**Saccharomyces cerevisiae DGA1 Diacylglycerol O-acyltransferase 1 [Q08650]**

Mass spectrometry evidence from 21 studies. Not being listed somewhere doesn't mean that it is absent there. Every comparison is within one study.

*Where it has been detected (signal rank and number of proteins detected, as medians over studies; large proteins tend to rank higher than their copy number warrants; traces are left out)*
  cultured cells: no. 2300 of 3900 (11 studies, middle half 1900 to 2600)

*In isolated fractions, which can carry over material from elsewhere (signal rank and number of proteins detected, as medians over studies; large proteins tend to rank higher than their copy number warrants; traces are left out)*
  cultured cells, ER membranes, Rtn1 immunoisolation: no. 310 of 1600 (1 study)
  cultured cells, vacuolar membrane: no. 770 of 2600 (1 study)

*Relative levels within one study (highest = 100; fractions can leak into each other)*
  fractions of cultured cells: ER membranes, Rtn1 immunoisolation 100, carbonate-washed membranes 18, crude membranes 8, whole 4

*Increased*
  Saccharomyces cerevisiae BY4741 cells; 2 h glycerol at 37°C vs glucose, wild type: 1.6× (n=4)
  Saccharomyces cerevisiae cells; ethanol vs glucose as carbon source, wild type: 1.6× (n=4)

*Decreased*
  Saccharomyces cerevisiae W303-derived yeast cells; atg13 deletion vs wild type, both under nitrogen starvation: 1.6× (n=3)
  clarified lysate of Saccharomyces cerevisiae BY4742 cells from log-phase culture; desiccated and rehydrated soluble fraction vs total lysate: quantified only in total lysate (n=3)

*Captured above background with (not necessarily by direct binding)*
  anti-GFP pull-downs from Saccharomyces cerevisiae rho0 cells lacking mitochondrial DNA grown in galactose medium; Hsp78-GFP pull-down vs control pull-down, both in rho0 cells: quantified only in rho0 Hsp78-GFP (n=4)
  GFP-Trap pull-downs from baker's yeast cells; Utp18-GFP pull-down vs GFP alone, both with b2-DHFR clogger induced: quantified only in Utp18 clogger (n=4)

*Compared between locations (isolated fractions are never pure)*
  Saccharomyces cerevisiae cells expressing Elo3 bait grown in SCD complete medium; Elo3-isolated ER membranes vs whole cell lysate: 15× higher (n=3)
  Saccharomyces cerevisiae cells expressing Rtn1 bait grown in SCD complete medium; Rtn1-isolated ER membranes vs whole cell lysate: 13× higher (n=3)

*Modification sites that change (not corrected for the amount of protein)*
  S17 phosphorylation (Q08650): Saccharomyces cerevisiae cells grown in SD medium; 8 days of starvation vs exponential growth, both untreated: quantified only in day 8 untreated (n=3)
  S17 phosphorylation (Q08650): Saccharomyces cerevisiae BY4741 cells; starvation vs exponential growth: 3.9× higher (n=2)